## Bet1l (Bet1 golgi vesicular membrane trafficking protein-like) in Rattus norvegicus

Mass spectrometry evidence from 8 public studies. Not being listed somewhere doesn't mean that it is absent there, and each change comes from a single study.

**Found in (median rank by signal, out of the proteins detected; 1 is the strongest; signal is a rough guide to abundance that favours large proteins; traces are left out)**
kidney | rank 3900 of 7600 (2 studies, 3600 to 4100)
liver | rank 3400 of 5900 (2 studies, 2700 to 4200)
INS-1E cells | rank 4900 of 10000 (1 study)
cultured neuronal cells | rank 4300 of 6300 (1 study)
hippocampus | rank 5100 of 8500 (2 studies, 4500 to 5800)

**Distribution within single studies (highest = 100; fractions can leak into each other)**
fractions of INS-1E cells: membranes 100, whole 41, nucleus 23, cytoplasm 4

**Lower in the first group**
membrane-enriched fraction of rat L6 myoblast cell line differentiated into myotubes; 1 day of differentiation vs undifferentiated myoblasts: 1.4× (n=3)
membrane-enriched fraction of rat L6 myoblast cell line differentiated into myotubes; 3 days of differentiation vs undifferentiated myoblasts: 2.4× (n=3)
membrane-enriched fraction of rat L6 myoblast cell line differentiated into myotubes; 7-day myotubes vs undifferentiated myoblasts: 2.9× (n=3)

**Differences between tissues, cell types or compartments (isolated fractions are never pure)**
Rattus norvegicus INS-1E cells; cytoplasm vs total lysate: 13× lower (n=3)
Rattus norvegicus INS-1E cells; membrane fraction vs total lysate: 1.9× higher (n=3)
Rattus norvegicus INS-1E cells; nucleus vs total lysate: 1.9× lower (n=3)